== Endogenous peptides in proglucagon-reporter-positive cells sorted from human ileal organoids ==

Organoids grown from human ileum were engineered so that cells expressing the proglucagon (GCG) gene also make the fluorescent protein Venus. This marks L-cells, the enteroendocrine cells that release GLP-1 and other gut hormones. Fluorescent cells were purified by flow sorting, and their endogenous peptides were extracted with an organic-solvent precipitation and identified by nano LC-MS/MS. The method captures small, naturally processed peptide fragments rather than digested whole proteins.

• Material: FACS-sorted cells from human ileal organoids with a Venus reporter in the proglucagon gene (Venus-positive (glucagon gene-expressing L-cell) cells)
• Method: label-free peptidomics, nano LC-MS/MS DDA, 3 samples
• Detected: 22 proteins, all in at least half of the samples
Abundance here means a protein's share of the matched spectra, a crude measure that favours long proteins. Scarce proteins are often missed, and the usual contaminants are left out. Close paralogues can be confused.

gene,amount (%),found_in
CHGA,39,3/3
GCG,24,3/3
PYY,16,3/3
PPY,4.2,3/3
TMSB4X,2.7,3/3
NTS,1.9,3/3
KRT8,1.7,3/3
PCSK1,1.7,3/3
PCSK1N,1.1,3/3
GAPDH,0.84,3/3
CHGB,0.81,3/3
CST3,0.7,3/3
SCG5,0.57,3/3
NUCB1,0.4,3/3
ACTB/ACTG1,0.35,3/3
FABP5,0.34,3/3
SLPI,0.33,2/3
TGFBI,0.24,3/3
UCN3,0.22,2/3
DSP,0.21,2/3
SCG2,0.21,2/3
VDAC1,0.19,3/3

Hormone precursors and secretory-granule proteins lead the list: chromogranin-A, proglucagon, peptide YY, pancreatic polypeptide and neurotensin. Prohormone processing machinery is also present, including prohormone convertase 1/3 (PCSK1), its binding protein proSAAS and the 7B2 chaperone (SCG5), alongside urocortin-3. Values are each protein's share of the total peptide signal in the sample, not absolute amounts. Because the extraction favours small endogenous peptides, these shares reflect how readily peptide fragments were detected, not the whole-protein content of the cells. The replicates are repeat sorts from a single engineered organoid line derived from one donor, not separate individuals.